**LOW PSII ACCUMULATION-like protein (At4g28740) in Arabidopsis thaliana**

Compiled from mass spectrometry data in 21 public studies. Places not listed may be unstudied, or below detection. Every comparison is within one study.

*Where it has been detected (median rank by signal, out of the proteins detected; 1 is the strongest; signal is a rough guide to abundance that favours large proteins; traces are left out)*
- shoot	rank 2200 of 4800 (4 studies, 2000 to 4000)
- leaf	rank 1600 of 2600 (5 studies, 860 to 2000)
- rosette	rank 2200 of 4600 (2 studies, 2100 to 2300)
- seedling	rank 2500 of 4300 (5 studies, 1800 to 2900)
- whole plant	rank 2700 of 4600 (3 studies, 2000 to 4200)

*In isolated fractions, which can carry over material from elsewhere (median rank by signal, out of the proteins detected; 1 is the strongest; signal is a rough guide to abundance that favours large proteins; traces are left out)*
- shoot, thylakoids	rank 320 of 2600 (1 study)
- leaf, thylakoid membranes	rank 390 of 2000 (1 study)

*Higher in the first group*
- iron deficiency vs control [rosette leaves of hydroponically grown Arabidopsis thaliana Col-0 plants]: 1.9× (n=4)
- simultaneous copper and iron deficiency vs control [rosette leaves of hydroponically grown Arabidopsis thaliana Col-0 plants]: 2.2× (n=4)
- 48 h white light vs 0 h (etiolated) [whole seedlings of Arabidopsis thaliana Col-0 grown 3 days in the dark]: 2.5× (n=3)
- 72 h white light vs 0 h (etiolated) [whole seedlings of Arabidopsis thaliana Col-0 grown 3 days in the dark]: 3.6× (n=3)
- 96 h white light vs 0 h (etiolated) [whole seedlings of Arabidopsis thaliana Col-0 grown 3 days in the dark]: 3.2× (n=3)
- 48 h phosphate resupply vs continued phosphate starvation [shoots of Arabidopsis thaliana seedlings]: 2× (n=4)